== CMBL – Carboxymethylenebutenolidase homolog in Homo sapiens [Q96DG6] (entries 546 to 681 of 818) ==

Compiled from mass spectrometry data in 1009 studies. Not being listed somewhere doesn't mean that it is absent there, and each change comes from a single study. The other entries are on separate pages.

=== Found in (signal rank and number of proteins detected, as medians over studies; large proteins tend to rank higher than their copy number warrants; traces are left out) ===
  HMC3 cells | rank 4800 of 8200 (1 study)
  fibroblasts (Homo sapiens with Human betaherpesvirus 5) | rank 4500 of 6900 (1 study)
  proximal tubular epithelial cells | rank 4400 of 6400 (1 study)
  NCI-H660 cells | rank 5400 of 9500 (1 study)
  KBM-7 cells | rank 4800 of 7500 (1 study)
  MDA-MB-468 cells | rank 6100 of 11000 (1 study)
  LPS141 cells | rank 5500 of 8200 (1 study)
  lymphoma cell lines | rank 6100 of 9100 (1 study)

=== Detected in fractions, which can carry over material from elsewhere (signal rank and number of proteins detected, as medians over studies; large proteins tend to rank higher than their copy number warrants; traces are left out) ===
  HepaRG cells, culture medium | rank 77 of 640 (1 study)
  kidney tubulointerstitium, extracellular matrix-enriched fraction | rank 140 of 1500 (1 study)
  liver, S9 fraction | rank 110 of 850 (1 study)
  primary hepatocytes, culture medium | rank 120 of 870 (1 study)
  COLO 205 cells, culture medium | rank 200 of 2200 (1 study)
  glomerulus, extracellular matrix-enriched fraction | rank 140 of 1100 (1 study)
  liver, RIPA-soluble fraction | rank 220 of 2200 (1 study)
  K562 cells, NP-40-soluble fraction | rank 430 of 5400 (1 study)
  urine, extracellular vesicles | rank 240 of 1700 (6 studies, 140 to 530)
  T98G cells, culture medium | rank 130 of 450 (1 study)
  glomerulus, cellular fraction | rank 340 of 2300 (1 study)
  seminal plasma, extracellular vesicles | rank 340 of 2200 (1 study)
  liver, low-speed pellet | rank 480 of 3600 (1 study)
  NCI-H2081 cells, culture medium | rank 310 of 1400 (1 study)
  MHCC97L cells, extracellular vesicles | rank 320 of 1500 (1 study)
  MHCCLM3 cells, extracellular vesicles | rank 340 of 1500 (1 study)
  HCT116 cells, culture medium | rank 430 of 2400 (1 study)
  LAPC-4 cells, extracellular vesicles | rank 700 of 5600 (1 study)
  LoVo cells, culture medium | rank 430 of 2100 (1 study)
  spinal cord, synaptoneurosomes | rank 710 of 5500 (1 study)
  liver, microsomes | rank 600 of 3800 (1 study)
  MDA-MB-231 cells, cytosol | rank 640 of 4200 (1 study)
  HT-29 cells, culture medium | rank 460 of 2200 (1 study)
  K562 cells, lysosomal insoluble fraction | rank 640 of 3600 (1 study)
  liver, RIPA-insoluble fraction | rank 430 of 1600 (1 study)
  LNCaP cells, extracellular vesicles | rank 720 of 3800 (1 study)
  kidney tubulointerstitium, cellular fraction | rank 540 of 2000 (1 study)
  PANC-1 cells, extracellular vesicles | rank 600 of 2500 (1 study)
  HEK293 cells, cytosol | rank 720 of 3500 (1 study)
  PC-3 cells, extracellular vesicles | rank 760 of 3600 (1 study)
  glioblastoma cells, culture medium | rank 610 of 2300 (1 study)
  colorectal cancer organoids, culture medium | rank 780 of 3700 (1 study)
  breast adipose tissue, extracellular vesicles | rank 630 of 2300 (1 study)
  LS1034 cells, culture medium | rank 1000 of 5700 (1 study)
  MDA-MB-231 cells, culture medium | rank 670 of 2500 (2 studies, 510 to 820)
  pancreatic cancer cell lines, culture medium | rank 870 of 4100 (1 study)
  PANC-1 cells, culture medium | rank 760 of 2800 (1 study)
  HCT116 cells, cytoplasm | rank 850 of 3200 (1 study)
  angular gyrus, sarkosyl-insoluble fraction | rank 1100 of 4000 (1 study)
  amniotic fluid, extracellular vesicles | rank 1100 of 4100 (2 studies, 790 to 1400)
  fibroblasts, cytosol (Homo sapiens with Murine respirovirus) | rank 1400 of 5900 (1 study)
  fibroblasts, cytosol | rank 1400 of 6100 (1 study)
  HEK293 cells, soluble fraction | rank 1200 of 4300 (1 study)
  IMR-90 cells, soluble fraction | rank 1600 of 7100 (1 study)
  lung cancer cell lines, culture medium | rank 1200 of 4100 (1 study)
  HEK293F cells, cytoplasm | rank 1400 of 5700 (1 study)

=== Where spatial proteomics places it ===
  cytosol | NCI-H1975 cells, NCI-H2009 cells, U2OS cells, HEK293 cells, SGBS adipocytes, SGBS preadipocytes, iPSC-CMs, A549 cells

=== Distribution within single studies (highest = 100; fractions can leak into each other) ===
  HCC1569 cells 100, MCF7 cells 74, LCC2 cells 40, HCC70 cells 31, down to SK-BR-3 cells 16
  HCC1419 cells 100, HCC38 cells 60, T47D cells 48, MCF7 cells 41, down to SUM149PT cells 14
  MDA-MB-453 cells 100, MDA-MB-231 cells 39, SUM185PE cells 37, HCC2157 cells 28, down to MDA-MB-468 cells 12
  hepatocytes 100, Kupffer cells 2, liver sinusoidal endothelial cells 2, hepatic stellate cells 1
  HT-29 cells 100, RKO cells 56, induced pluripotent stem cells 35
  foreskin fibroblasts 100, embryonic stem cells 72, embryoid bodies 40
  Caki-2 cells 100, A-498 cells 39, ACHN cells 11, Caki-1 cells 2
  SET-2 cells 100, UT-7 cells 85, ME-1 cells 60, HEL92.1.7 cells 38, down to MOLM-13 cells 1
  G-361 cells 100, SK-MEL-1 cells 100, A375 cells 60, SK-MEL-3 cells 28, down to SH-4 cells 21
  697 cells 100, Kasumi-10 cells 81, HAL-01 cells 76, COG-LL-355h cells 60, down to Jurkat cells 4
  TT cells 100, COR-L24 cells 32, SU.86.86 cells 15, KYSE-270 cells 15
  HEK293T cells 100, CAL-33 cells 54, SK-N-AS cells 20, Jurkat cells 7
  adipocytes 100, white adipose tissue 77, stromal vascular fraction 44
  HCT116 cells 100, U2OS cells 45, HEK293T cells 43, RPE1 cells 19
  HuH-1 cells 100, HuH-6 cells 52, SNU-387 cells 25, HepG2 cells 19, down to Hep3B cells 1
  K562 cells 100, A431 cells 27, MCF7 cells 25, NCI-H2030 cells 19, down to SK-MEL-2 cells 1
  AsPC-1 cells 100, PANC-1 cells 35, HPAC cells 24, MIA PaCa-2 cells 24, down to Panc 10.05 cells 7
  K562 cells 100, HepG2 cells 74, HEK293 cells 28, RKO cells 24, down to Jurkat cells 1
  HuH-1 cells 100, Huh-6 cells 52, SNU-387 cells 25, HepG2 cells 19, down to Hep3B cells 1
  NCI-H1437 cells culture medium 100, NCI-H23 cells culture medium 25, NCI-H1975 cells culture medium 21
  CaOV3 cells 100, SK-OV-3 cells 63, JHOC-5 cells 48, A2780 cells 43, down to ES-2 cells 8
  red blood cells 100, reticulocytes 65, bone marrow reticulocytes 12
  K562 cells 100, MOLM-16 cells 65, NOMO-1 cells 2
  MCF10A cells 100, MDA-MB-231 cells 74, BT-549 cells 1
  terminal ileum 100, proximal colon 25, distal colon 14

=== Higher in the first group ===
  22Rv1 prostate cancer cells vs benign RWPE-1 cells, both in MEM, in human 22Rv1 prostate cancer cells vs human RWPE-1 benign prostate epithelial cells: 2.1-fold (n=3)
  cisplatin-resistant vs control, in human A549 lung adenocarcinoma cells: 1.7-fold (n=3)
  actinomycin D + nutlin-3a vs untreated, in human A549 lung carcinoma cells (lysate): 11-fold (n=3)
  RTCB knockout vs non-targeting control, both pre-treated with interferon alpha, in human A549 lung adenocarcinoma cells pre-treated with interferon alpha: 2.2-fold (n=4)
  bleomycin (60 ug/mL, 72 h) vs DMSO control, in human A549 lung adenocarcinoma cells: 2.5-fold (n=5)
  cisplatin vs dimethylformamide vehicle, in human A549 lung carcinoma cells: 1.9-fold (n=5)
  4 Gy ionizing radiation vs unirradiated, both control siRNA, in human A549 lung carcinoma cells: 1.5-fold (n=3)
  4 Gy ionizing radiation vs unirradiated, both PRDX6 knockdown, in human A549 lung carcinoma cells: 1.5-fold (n=3)
  EBV infection (2 days) vs uninfected, in primary B cells isolated from human peripheral blood and cultured: 1.7-fold (n=3)
  EBV infection (4 days) vs uninfected, in primary B cells isolated from human peripheral blood and cultured: 3.5-fold (n=3)
  EBV infection (7 days) vs uninfected, in primary B cells isolated from human peripheral blood and cultured: 7.6-fold (n=3)
  EBV infection (14 days) vs uninfected, in primary B cells isolated from human peripheral blood and cultured: 9.2-fold (n=3)
  EBV infection (28 days) vs uninfected, in primary B cells isolated from human peripheral blood and cultured: 17-fold (n=3)
  SARS-CoV-2 infection (24 h) vs mock, in human Calu-3 cells: 2-fold (n=3)
  day 43 vs day 0 of differentiation, in human cerebral organoids derived from stem cells: 1.6-fold (n=4)
  day 70 vs day 0 of differentiation, in human cerebral organoids derived from stem cells: 1.7-fold (n=4)
  day 120 vs day 0 of differentiation, in human cerebral organoids derived from stem cells: 1.6-fold (n=4)
  differentiated cells vs stem cells, in differentiated epithelial cells of human colon organoids grown in vitro vs stem cells of human colon organoids grown in vitro: 1.7-fold (n=3)
  IKKα knockout vs wild type, in human colorectal cancer patient-derived organoid cells: 1.9-fold (n=3)
  cortical organoids (IDMA medium) vs undifferentiated iPSCs, in 10-week cortical organoids differentiated from human induced pluripotent stem cells vs human induced pluripotent stem cells (UCLiOO017-A-1 line): 2.7-fold (n=3)
  Plasmax vs DMEM culture medium, in human CRL-1620 brain cancer cells: 1.5-fold (n=3)
  30 days of differentiation vs undifferentiated stem cells, in human neocortex-derived neuroepithelial stem cell cultures: 3.1-fold (n=3)
  60 days of differentiation vs undifferentiated stem cells, in human neocortex-derived neuroepithelial stem cell cultures: 2.9-fold (n=3)
  90 days of differentiation vs undifferentiated stem cells, in human neocortex-derived neuroepithelial stem cell cultures: 3.4-fold (n=3)
  120 days of differentiation vs undifferentiated stem cells, in human neocortex-derived neuroepithelial stem cell cultures: 5.2-fold (n=2)
  rosiglitazone vs solvent control, in adipocytes differentiated in culture from stromal vascular fraction cells of human subcutaneous adipose tissue: 2.9-fold (n=7)
  neoplastic parenchyma vs histologically healthy acinar parenchyma, in microdissected parenchymal regions of pancreas from pancreatic ductal adenocarcinoma patients: 2.4-fold (n=9)
  AAV5 triple transfection (72 h) vs mock transfection, in human FreeStyle 293-F (HEK293) suspension cells: 1.5-fold (n=3)
  hypoxia (1% O2, 1 week) vs normoxia (21% O2), in human HEK293 wild-type cells: 1.5-fold (n=3)
  MG132 vs DMSO in cysteine-free medium, in human HEK293T cells: 2-fold (n=4)
  10 µM tebufenpyrad (24 h) vs DMSO solvent control, in culture medium of differentiated human HepaRG cells: 4.9-fold (n=3)
  day 12 of hepatogenic differentiation vs day 0 undifferentiated, in human induced pluripotent stem cells undergoing hepatogenic differentiation: 3.9-fold (n=4)
  day 12 of HC3X differentiation vs day 0 undifferentiated, in human induced pluripotent stem cells undergoing hepatogenic differentiation: 4.8-fold (n=4)
  day 20 of HC3X differentiation vs day 0 undifferentiated, in human induced pluripotent stem cells undergoing hepatogenic differentiation: 5.3-fold (n=4)
  miR-940 overexpression vs control pre-miR transfection, in human HT-1080 fibrosarcoma cells: 2.3-fold (n=4)
  PHD2 and GSTP1 double knockout vs control, in human HT29 colorectal cancer cells: 1.6-fold (n=3)
  day 7 vs day 0 of differentiation, in human imBMEP-A immortalized bone marrow erythroid progenitor cells: 2.3-fold (n=8)
  replicative senescent vs proliferative, in NP-40-insoluble fraction of human IMR90 lung fibroblasts: 2-fold (n=4)
  replicative senescent vs proliferative, both ATP-supplemented, in NP-40-insoluble fraction of human IMR90 lung fibroblasts: 2-fold (n=4)
  replicative senescent vs proliferative, in NP-40-soluble fraction of human IMR90 lung fibroblasts: 1.6-fold (n=4)
  replicative senescent vs proliferative, both ATP-supplemented, in NP-40-soluble fraction of human IMR90 lung fibroblasts: 1.7-fold (n=4)
  replicative senescent vs proliferative, in total lysate of human IMR90 lung fibroblasts: 1.6-fold (n=4)
  Inflachromene (5 days) vs untreated, in proliferative early-passage human IMR90 lung fibroblasts: 2.8-fold (n=3)
  DMAG-17 (3 days) vs untreated, in proliferative early-passage human IMR90 lung fibroblasts: 1.6-fold (n=3)
  serum starvation (0.01% FBS, 1 day) vs complete medium, in proliferative early-passage human IMR90 lung fibroblasts: 2.1-fold (n=3)
  hydrogen peroxide (2 h, lysed 24 h later) vs untreated, in proliferative early-passage human IMR90 lung fibroblasts: 1.5-fold (n=3)
  replicative senescence vs proliferative cells, in human IMR90 lung fibroblasts: 1.6-fold (n=4)
  replicative senescence vs proliferative, in human IMR90 lung fibroblasts: 1.5-fold (n=4)
  replicative senescence vs proliferative, both treated with 8 uM Bortezomib for 4 h, in human IMR90 lung fibroblasts: 1.6-fold (n=4)
  induced hepatocytes vs iPSCs, both control, in induced hepatocytes differentiated from human iPSCs in culture vs human induced pluripotent stem cells: 2.8-fold (n=5)
  Ngn2-induced neurons (18 days) vs hiPSCs, in human hiPSC-derived Ngn2-induced neurons vs human hiPSCs: 1.6-fold (n=2)
  day 4 vs day 0 of neuronal differentiation, in H9 human embryonic stem cells differentiating into induced neurons by NGN2 induction: 1.9-fold (n=2)
  day 6 vs day 0 of neuronal differentiation, in H9 human embryonic stem cells differentiating into induced neurons by NGN2 induction: 1.6-fold (n=2)
  day 8 vs day 0 of neuronal differentiation, in H9 human embryonic stem cells differentiating into induced neurons by NGN2 induction: 1.7-fold (n=2)
  day 10 vs day 0 of neuronal differentiation, in H9 human embryonic stem cells differentiating into induced neurons by NGN2 induction: 2-fold (n=2); this study has 2 more such comparisons
  day 21 of differentiation vs day 0 iPSCs, in human Ff-I01 iPSCs differentiated into hepatocyte-like cells in 2D culture: 2.1-fold (n=3)